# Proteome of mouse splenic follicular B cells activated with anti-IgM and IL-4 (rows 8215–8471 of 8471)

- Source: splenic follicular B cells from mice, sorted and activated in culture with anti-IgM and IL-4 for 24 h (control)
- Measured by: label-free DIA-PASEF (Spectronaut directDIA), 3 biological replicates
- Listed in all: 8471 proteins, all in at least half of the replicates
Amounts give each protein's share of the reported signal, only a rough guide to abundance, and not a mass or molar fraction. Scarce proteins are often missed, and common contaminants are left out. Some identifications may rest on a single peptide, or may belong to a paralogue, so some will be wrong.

| symbol | amount (ppm) | seen in |
| --- | --- | --- |
| Znf431 | 0.41 | 3/3 |
| Ash1l | 0.41 | 3/3 |
| Mtcp1 | 0.4 | 3/3 |
| Kiz | 0.4 | 3/3 |
| Klc3 | 0.4 | 2/3 |
| Parvb | 0.4 | 3/3 |
| Fndc3b | 0.39 | 3/3 |
| Nuf2 | 0.39 | 3/3 |
| Vsir | 0.39 | 3/3 |
| P01741 | 0.39 | 3/3 |
| Hspb1 | 0.39 | 3/3 |
| Ms4a6b | 0.39 | 3/3 |
| Ago4 | 0.39 | 2/3 |
| Cchcr1 | 0.39 | 2/3 |
| Uspl1 | 0.39 | 2/3 |
| Q0VG49 | 0.39 | 2/3 |
| Map2 | 0.38 | 3/3 |
| Dsp | 0.38 | 2/3 |
| Mcoln1 | 0.38 | 3/3 |
| Sgms1 | 0.38 | 2/3 |
| Mycb | 0.38 | 3/3 |
| Cfap410 | 0.38 | 3/3 |
| Tgif2 | 0.37 | 3/3 |
| Frat1 | 0.37 | 2/3 |
| Gmnn | 0.37 | 3/3 |
| Grb7 | 0.37 | 3/3 |
| Rgn | 0.37 | 3/3 |
| Pde5a | 0.37 | 3/3 |
| Tube1 | 0.36 | 3/3 |
| St8sia6 | 0.36 | 3/3 |
| Dedd | 0.36 | 3/3 |
| Znf689 | 0.36 | 3/3 |
| Slc25a33 | 0.36 | 3/3 |
| Slc6a9 | 0.35 | 2/3 |
| Tmem41a | 0.35 | 2/3 |
| Sgo1 | 0.35 | 3/3 |
| Alyref2 | 0.35 | 3/3 |
| Slc39a11 | 0.35 | 3/3 |
| Fance | 0.35 | 2/3 |
| Fbrsl1 | 0.35 | 3/3 |
| Znf496 | 0.35 | 3/3 |
| Rgs12 | 0.34 | 3/3 |
| Lynx1 | 0.34 | 3/3 |
| Slc36a4 | 0.34 | 3/3 |
| Pax2 | 0.34 | 3/3 |
| Osbpl1a | 0.34 | 3/3 |
| Cdca2 | 0.34 | 3/3 |
| Ankrd9 | 0.34 | 3/3 |
| Prg4 | 0.33 | 2/3 |
| Gin1 | 0.33 | 2/3 |
| Adcy8 | 0.33 | 2/3 |
| Abcc5 | 0.33 | 3/3 |
| Znf667 | 0.33 | 2/3 |
| Aurka | 0.32 | 3/3 |
| Ctnnb1 | 0.32 | 2/3 |
| Zfp120 | 0.32 | 2/3 |
| Znf32 | 0.32 | 3/3 |
| Crebzf | 0.32 | 3/3 |
| Bst1 | 0.32 | 2/3 |
| Rhbdd3 | 0.32 | 2/3 |
| Cebpg | 0.32 | 3/3 |
| Klra1 | 0.32 | 2/3 |
| Zc2hc1a | 0.32 | 3/3 |
| Sla2 | 0.32 | 3/3 |
| Umad1 | 0.32 | 2/3 |
| Espl1 | 0.32 | 3/3 |
| Adh1 | 0.31 | 2/3 |
| Ormdl3 | 0.31 | 3/3 |
| Klhl28 | 0.31 | 3/3 |
| Pear1 | 0.31 | 3/3 |
| Psenen | 0.31 | 2/3 |
| Rbm41 | 0.31 | 2/3 |
| Hykk | 0.31 | 2/3 |
| Mfhas1 | 0.31 | 3/3 |
| Itga2b | 0.3 | 2/3 |
| Susd6 | 0.3 | 2/3 |
| Ccni | 0.3 | 2/3 |
| Snapc5 | 0.3 | 3/3 |
| Ect2 | 0.3 | 3/3 |
| Dna2 | 0.3 | 3/3 |
| Pf4 | 0.3 | 3/3 |
| Tspan6 | 0.3 | 3/3 |
| Wwc2 | 0.3 | 2/3 |
| Nfia | 0.3 | 2/3 |
| Ypel3/Ypel2/Ypel1 | 0.29 | 3/3 |
| Abca1 | 0.29 | 2/3 |
| Lgalsl | 0.29 | 2/3 |
| P3h1 | 0.29 | 3/3 |
| Wsb1 | 0.29 | 3/3 |
| Glt8d1 | 0.29 | 3/3 |
| Slc35f6 | 0.29 | 2/3 |
| Rad51b | 0.28 | 2/3 |
| Ctsw | 0.28 | 2/3 |
| Ccr5 | 0.28 | 2/3 |
| Cenpn | 0.28 | 3/3 |
| Rev1 | 0.27 | 2/3 |
| B4galt6 | 0.27 | 3/3 |
| Nr2f6 | 0.27 | 3/3 |
| H2ax | 0.27 | 3/3 |
| Melk | 0.27 | 3/3 |
| Xk | 0.27 | 2/3 |
| Zfp39 | 0.26 | 2/3 |
| Foxo4 | 0.26 | 3/3 |
| Serpina3f | 0.26 | 2/3 |
| Zdhhc8 | 0.26 | 3/3 |
| Mcpt8 | 0.26 | 2/3 |
| Hapstr1 | 0.26 | 2/3 |
| Igfals | 0.25 | 2/3 |
| Stx2 | 0.25 | 2/3 |
| Eif5a2 | 0.25 | 3/3 |
| Cst7 | 0.25 | 2/3 |
| Insrr | 0.25 | 3/3 |
| Agr2 | 0.25 | 2/3 |
| Gab3 | 0.25 | 3/3 |
| Nudt10/Nudt11/Nudt4 | 0.24 | 3/3 |
| Sarm1 | 0.24 | 3/3 |
| Cdc6 | 0.24 | 2/3 |
| Klf4 | 0.24 | 2/3 |
| Arhgef3 | 0.24 | 3/3 |
| Arf3 | 0.24 | 2/3 |
| Ogn | 0.24 | 2/3 |
| Lpar2 | 0.24 | 3/3 |
| Katnal1 | 0.24 | 3/3 |
| Aifm2 | 0.24 | 3/3 |
| Zfp54 | 0.23 | 2/3 |
| Lrrc61 | 0.23 | 3/3 |
| Tnfrsf26 | 0.23 | 3/3 |
| Susd1 | 0.23 | 3/3 |
| Cfp | 0.23 | 3/3 |
| Amy1 | 0.22 | 2/3 |
| Gdpd1 | 0.22 | 3/3 |
| Rab3a | 0.22 | 3/3 |
| Rnf5 | 0.22 | 3/3 |
| Ska3 | 0.22 | 2/3 |
| Pak1 | 0.22 | 2/3 |
| Tmem106a | 0.21 | 2/3 |
| Znf692 | 0.21 | 3/3 |
| Amz2 | 0.21 | 2/3 |
| Oas2 | 0.21 | 2/3 |
| Tatdn3 | 0.21 | 2/3 |
| Mettl25b | 0.21 | 3/3 |
| Myzap | 0.21 | 3/3 |
| Bbip1 | 0.21 | 3/3 |
| Slf2 | 0.21 | 2/3 |
| Cd28 | 0.21 | 3/3 |
| Cep57l1 | 0.2 | 3/3 |
| Zbtb5 | 0.2 | 2/3 |
| Paqr3 | 0.2 | 3/3 |
| Fam89b | 0.2 | 2/3 |
| Cep85l | 0.2 | 3/3 |
| Vps9d1 | 0.2 | 2/3 |
| Setd4 | 0.2 | 3/3 |
| Wdr83os | 0.2 | 3/3 |
| Slc8b1 | 0.2 | 3/3 |
| Il18 | 0.19 | 2/3 |
| Tex261 | 0.19 | 2/3 |
| Rnf24 | 0.19 | 2/3 |
| Ltb | 0.19 | 3/3 |
| Rpusd1 | 0.19 | 2/3 |
| Pbx3 | 0.19 | 3/3 |
| Dab2ip | 0.19 | 2/3 |
| Rbp2 | 0.19 | 3/3 |
| Calcrl | 0.18 | 3/3 |
| Cenpe | 0.18 | 2/3 |
| Des | 0.18 | 2/3 |
| Nefh | 0.18 | 2/3 |
| Nrxn3 | 0.18 | 2/3 |
| Faap24 | 0.18 | 3/3 |
| Ptpn3 | 0.17 | 2/3 |
| Slc41a1 | 0.17 | 2/3 |
| Ccdc34 | 0.17 | 2/3 |
| Tlnrd1 | 0.17 | 3/3 |
| Dmxl2 | 0.17 | 3/3 |
| Zswim6 | 0.17 | 2/3 |
| Tsc22d1 | 0.17 | 3/3 |
| Crb3 | 0.17 | 2/3 |
| Paqr4 | 0.17 | 2/3 |
| Tlcd1 | 0.17 | 2/3 |
| Ctcfl | 0.16 | 2/3 |
| Tnfrsf14 | 0.16 | 3/3 |
| Mid1 | 0.16 | 2/3 |
| Esco2 | 0.16 | 3/3 |
| Ralgds | 0.16 | 2/3 |
| Ubtd2 | 0.16 | 3/3 |
| Ngp | 0.16 | 2/3 |
| Dnajc27 | 0.15 | 2/3 |
| Clspn | 0.15 | 3/3 |
| Ubxn11 | 0.15 | 3/3 |
| Fastk | 0.15 | 2/3 |
| Lag3 | 0.15 | 2/3 |
| Gen1 | 0.15 | 3/3 |
| Agtrap | 0.15 | 2/3 |
| Lurap1 | 0.15 | 2/3 |
| Cenpq | 0.14 | 3/3 |
| Ppp2r3d | 0.14 | 2/3 |
| Rell1 | 0.14 | 2/3 |
| Ssbp4 | 0.14 | 2/3 |
| Pbx1 | 0.14 | 3/3 |
| Slc14a1 | 0.14 | 3/3 |
| Usp35 | 0.14 | 3/3 |
| Igf1 | 0.14 | 3/3 |
| Znf467 | 0.14 | 2/3 |
| Gapt | 0.14 | 2/3 |
| Ift46 | 0.14 | 2/3 |
| Coq2 | 0.14 | 3/3 |
| Siah2 | 0.13 | 3/3 |
| Gadd45g | 0.13 | 2/3 |
| Fam219a | 0.13 | 3/3 |
| Mob3b | 0.13 | 2/3 |
| Sdhaf1 | 0.13 | 2/3 |
| Ptpdc1 | 0.13 | 2/3 |
| Dync2i2 | 0.13 | 2/3 |
| Milr1 | 0.13 | 3/3 |
| Ccdc92 | 0.13 | 3/3 |
| Cask | 0.13 | 2/3 |
| Mfsd14b | 0.13 | 3/3 |
| Ikzf2 | 0.12 | 2/3 |
| Rnf122 | 0.12 | 2/3 |
| Cd300lf/Cd300ld | 0.12 | 2/3 |
| Fas | 0.12 | 3/3 |
| Map6 | 0.12 | 2/3 |
| Rpl37 | 0.12 | 3/3 |
| Sirt3 | 0.11 | 2/3 |
| Fggy | 0.11 | 2/3 |
| Q810N5 | 0.11 | 2/3 |
| Pet100 | 0.11 | 2/3 |
| Cd164 | 0.11 | 3/3 |
| Ace | 0.1 | 2/3 |
| Mt1 | 0.1 | 3/3 |
| Castor1 | 0.1 | 2/3 |
| Slc16a5 | 0.1 | 2/3 |
| Pdcd1lg2 | 0.096 | 2/3 |
| Zfp37 | 0.092 | 2/3 |
| Tmem184b | 0.087 | 2/3 |
| Afap1 | 0.087 | 2/3 |
| Zkscan8 | 0.087 | 2/3 |
| Pogk | 0.086 | 2/3 |
| Skp2 | 0.086 | 2/3 |
| Gnb4 | 0.084 | 2/3 |
| Zbtb48 | 0.082 | 2/3 |
| Fam219b | 0.079 | 2/3 |
| Septin10 | 0.079 | 2/3 |
| Rtl6 | 0.078 | 2/3 |
| Cdc7 | 0.078 | 3/3 |
| Q8C3W1 | 0.076 | 2/3 |
| Adarb1 | 0.072 | 2/3 |
| Tctn3 | 0.069 | 2/3 |
| Gatm | 0.065 | 2/3 |
| Gtse1 | 0.063 | 3/3 |
| Tmem38b | 0.06 | 2/3 |
| Psrc1 | 0.057 | 2/3 |
| Cd226 | 0.055 | 2/3 |
| Selenow | 0.052 | 2/3 |
| Znf354c | 0.048 | 2/3 |
| Q8C4P0 | 0.039 | 2/3 |
| Ccdc191 | 0.034 | 2/3 |
| Znf382 | 0.017 | 2/3 |